## Putative nucleoside transporter (SAUSA300_0631), Staphylococcus aureus

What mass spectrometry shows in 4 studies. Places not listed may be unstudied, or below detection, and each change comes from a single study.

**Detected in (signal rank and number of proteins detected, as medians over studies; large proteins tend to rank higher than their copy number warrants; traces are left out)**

  cultured cells	#980 of 1900 (3 studies, 470 to 1100)

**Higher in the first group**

  Staphylococcus aureus JE2 (MRSA) cultures grown on agar; growth in milk vs growth on bovine serum: quantified only in Milk (n=5)

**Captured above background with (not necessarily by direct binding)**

  Staphylococcus aureus USA300 Lac (JE2) cells, UV-irradiated, biotin-clicked and streptavidin-enriched; 3 µM L15 probe vs DMSO: 5.7× (n=4)
  Staphylococcus aureus USA300 Lac (JE2) cells, UV-irradiated, biotin-clicked and streptavidin-enriched; 6 µM L15 probe vs DMSO: 6.7× (n=4)